# Ruegeria pomeroyi DSS-3 metabolites after adding homarine versus glucose

Cultures of the marine bacterium Ruegeria pomeroyi DSS-3, pregrown on glucose minimal medium, were given either glucose with ammonium or homarine without added ammonium, and cells were collected on filters two hours later. Homarine (N-methylpicolinic acid) is made by phytoplankton and is degraded by bacteria carrying the hom operon, yielding N-methylglutamate and then glutamate. The comparison therefore also differs in added nitrogen.

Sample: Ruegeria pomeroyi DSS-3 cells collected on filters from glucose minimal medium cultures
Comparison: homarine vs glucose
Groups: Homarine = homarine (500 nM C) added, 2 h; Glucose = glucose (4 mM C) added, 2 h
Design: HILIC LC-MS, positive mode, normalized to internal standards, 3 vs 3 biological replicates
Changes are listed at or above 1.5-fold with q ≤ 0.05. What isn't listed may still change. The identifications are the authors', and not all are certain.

Of 17 compounds tested, 2 were higher and 4 lower in “Homarine” than in “Glucose”.

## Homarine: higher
Molecule,Fold change,Same direction in
N-Methylglutamine,210x,3/3
N-Methylglutamic acid,150x,3/3

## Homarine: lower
Molecule,Fold change,Same direction in
Lysine,9.4x,3/3
Arginine,7.8x,3/3
Glutamic acid,2.2x,3/3
Cytosine,2x,3/3

N-methylglutamine and N-methylglutamic acid rise very steeply, which is consistent with homarine being broken down through N-methylglutamate; both are barely detected in the glucose cultures, so the fold values are large. Lysine, arginine and glutamate are lower, which may reflect both the change of substrate and the lack of added ammonium.